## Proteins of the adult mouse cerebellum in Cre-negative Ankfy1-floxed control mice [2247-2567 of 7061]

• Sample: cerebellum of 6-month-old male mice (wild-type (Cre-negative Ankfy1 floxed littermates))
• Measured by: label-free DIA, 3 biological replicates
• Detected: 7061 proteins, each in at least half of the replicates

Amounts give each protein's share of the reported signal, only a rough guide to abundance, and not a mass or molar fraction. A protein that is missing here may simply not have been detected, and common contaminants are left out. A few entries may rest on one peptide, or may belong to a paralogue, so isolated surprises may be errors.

Gene	Share (ppm)
Scyl1	36
Relch	36
Psmd12	36
Pithd1	36
Ndufaf3	36
Adcy1	36
Hsd17b11	36
Tecpr1	36
Aldh18a1	36
Psmd4	36
Ech1	36
Myg1	36
Coro2a	36
Cep170	36
Vps25	36
Srrm1	36
Pank4	36
Cav1	36
Cpt1a	36
Cul2	36
Gpt	36
Ube3c	36
Nop56	35
Grcc10	35
Metap2	35
Gpsm1	35
Gar1	35
Ndufaf4	35
Cox7a2l	35
Diablo	35
Qrsl1	35
Npc2	35
Trappc2l	35
Pfdn6	35
Sv2c	35
Ggt1	35
Git2	35
Celf2	35
Timm29	35
Smdt1	35
Rcc1	35
Fnta	35
Crocc	35
Oga	35
Eea1	35
Psap	35
Lnpep	35
Tomm20	35
Anxa2	35
Wnk1	35
Ephx2	35
Araf	35
Copg1	35
Tagln2	35
Camkk2	35
Hira	35
Phkg1	35
Rragb	35
Iscu	35
Stam	35
Rab12	35
Gatd1	35
Nit2	35
Cuta	35
Ppp1r17	34
Rab24	34
Ccsap	34
Ppp6c	34
Gcdh	34
Pycr3	34
Phospho1	34
Pbrm1	34
Arfgap2	34
Ago1	34
Cops6	34
Sorl1	34
Eps8	34
Vps51	34
Gmpr2	34
Podxl2	34
Cbln3	34
Ccdc127	34
Dock9	34
Sap18	34
Hspb1	34
Gls2	34
Eps15	34
Ncbp2	34
Cox5a	34
Zfp62	34
Eml2	34
Ythdf3	34
Anxa3	34
Plcl1	34
Numbl	34
Cyria	34
Iah1	34
Blvrb	34
Dclk1	34
Copg2	34
Eif6	34
Zic2	34
Snrpd1	34
Ramac	34
Fto	34
Nipsnap3b	33
Ldah	33
Stub1	33
Man2c1	33
Igsf21	33
Pptc7	33
Rwdd1	33
Lsm12	33
Tpmt	33
Luc7l	33
Wipf2	33
Armt1	33
Ablim3	33
Ppm1b	33
Ptgr3	33
Arhgap44	33
Rgs6	33
Txndc12	33
Hopx	33
Coq3	33
Xpnpep1	33
Cdc5l	33
Anks1b	33
L2hgdh	33
Ciapin1	33
Baz1b	33
Snx4	33
Slk	33
Stt3b	33
Ass1	33
Cacng5	33
Glrx5	33
Czib	33
Cnksr2	33
Sec62	33
Csnk1d	33
Pld3	33
Plcd1	33
Arl2	33
Cutc	33
Bzw1	33
Cggbp1	33
Acaca	33
Slc39a7	33
Fsd1	33
Ap3s2	33
Gys1	33
Mcam	33
Etnppl	33
Tomm34	33
Pacsin3	32
Bckdhb	32
Gde1	32
Lrrc8a	32
Lpcat4	32
Nt5c2	32
Cpox	32
Ppig	32
Sf3b6	32
Tusc2	32
Plch2	32
Scaf8	32
Efr3b	32
Abraxas2	32
Aida	32
Epn3	32
Slc25a51	32
Bcs1l	32
Gng12	32
Pcif1	32
Prkaa1	32
Asap1	32
Pon2	32
Bckdha	32
Pde10a	32
Arfgef1	32
Usp4	32
Hs1bp3	32
Tm9sf3	32
Gmppb	32
Nln	32
Vps50	32
Plxnb2	32
Ncstn	32
Cxxc1	32
Arglu1	32
Slc12a9	32
Map1s	32
Qars1	32
Nploc4	32
Sik3	32
Tln1	32
Yipf5	32
Zwint	32
Fen1	32
Acot2	32
Dcakd	32
Rab39b	32
Mtx1	32
Dhdh	32
Hip1	31
Scyl2	31
Nell1	31
Cldn10	31
Idi1	31
Sbno1	31
Cul4b	31
Gcc1	31
Stk24	31
Nedd4l	31
Arpp19	31
Pigs	31
Magi2	31
Ubr4	31
Ap3m1	31
Xrcc5	31
Myh11	31
Pde6d	31
Gabra6	31
Ubac2	31
Gclc	31
Ggps1	31
Rbm17	31
Plekhd1	31
Tomm40l	31
Tcp11l1	31
Lipt2	31
Creb1	31
Ptbp3	31
Acaa1a	31
Nab2	31
Rabl6	31
Fads6	31
Zranb2	31
Rbm22	31
Srrm2	31
Elp3	31
Pdlim5	31
Dctn5	31
Uqcc1	31
Zyx	31
Rufy2	31
Gart	31
Cbs	31
Dhrs7b	31
Trappc5	31
Popdc3	31
Arhgap5	31
Bacc1	31
Slc7a14	31
Fam120c	31
Plbd2	30
Cfdp1	30
Dtymk	30
Nrbp2	30
Stambpl1	30
Hip1r	30
Vti1b	30
Luzp1	30
Pqbp1	30
Fdxr	30
Tnks1bp1	30
Gm2a	30
Mrgprf	30
Cab39l	30
Ddx46	30
Srp68	30
Phkb	30
Dguok	30
Tmem38a	30
Nme3	30
Rp2	30
Htra2	30
Cpt2	30
G3bp1	30
Kdm2b	30
Ide	30
Dus3l	30
U2surp	30
Srpk2	30
Aifm3	30
Lars1	30
Reps1	30
Tns3	30
Aldh3b1	30
Wdr47	30
Acan	30
Cpne3	30
Prkcd	30
Hspa1l	30
Grin2b	30
Agrn	30
Ate1	30
Sec61a1	30
Mri1	30
Esyt1	30
Nf1	30
Creld1	29
Acsf3	29
Nudt21	29
Mrtfb	29
Vps16	29
Lama1	29
Faf1	29
Smarce1	29
Ube2q2	29
Ralyl	29
Dock4	29
Dtx3	29
Gatad2b	29
Pde5a	29
Ppp2r2d	29
Pde1c	29
Exoc7	29
Micu1	29
Thumpd1	29